## Drosophila melanogaster SD07787p (Mipep)

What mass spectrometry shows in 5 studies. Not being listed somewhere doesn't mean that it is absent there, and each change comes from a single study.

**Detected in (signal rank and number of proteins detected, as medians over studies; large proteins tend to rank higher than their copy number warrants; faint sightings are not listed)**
* S2R+ cells: rank 880 of 4200 (1 study)
* head: rank 2500 of 5300 (1 study)
* testis: rank 3600 of 5700 (1 study)

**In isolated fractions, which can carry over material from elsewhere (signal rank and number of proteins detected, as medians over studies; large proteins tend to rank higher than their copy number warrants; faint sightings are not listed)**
* S2 cells, lipid droplets: rank 1000 of 4100 (1 study)

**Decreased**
* indirect flight muscles of adult Drosophila melanogaster; salm knockdown vs wild type: 2x (n=2)

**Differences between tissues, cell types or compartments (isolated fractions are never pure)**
* Drosophila melanogaster; jump muscle vs flight muscle: 2.2x lower (n=2)